DNA-directed RNA polymerase (I79_020604), Cricetulus griseus [G3IAH6]

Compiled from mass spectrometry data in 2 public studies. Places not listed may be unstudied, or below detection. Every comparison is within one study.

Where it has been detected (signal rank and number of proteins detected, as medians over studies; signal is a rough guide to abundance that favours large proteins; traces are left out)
CHO-K1GS cells | rank 1400 of 4700 (1 study)
CHO-K1 cells | rank 2500 of 5000 (2 studies, 1700 to 3300)

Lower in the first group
stationary phase (168 h) vs exponential growth phase (96 h) — non-antibody-producing CHO-K1GS cells grown in shake-flask culture — 1.8x (n=4)